Rattus norvegicus Mageb16 (Melanoma-associated antigen B16)

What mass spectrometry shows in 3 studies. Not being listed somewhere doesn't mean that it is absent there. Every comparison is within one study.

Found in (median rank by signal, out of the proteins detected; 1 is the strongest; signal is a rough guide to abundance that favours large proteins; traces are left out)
• testis [no. 1800 of 2900 (3 studies, 1500 to 2300)]

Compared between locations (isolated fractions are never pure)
• Rattus norvegicus | testis vs liver, both fresh frozen | quantified only in testis frozen (n=4)
• Rattus norvegicus | testis vs kidney | quantified only in testis (n=4)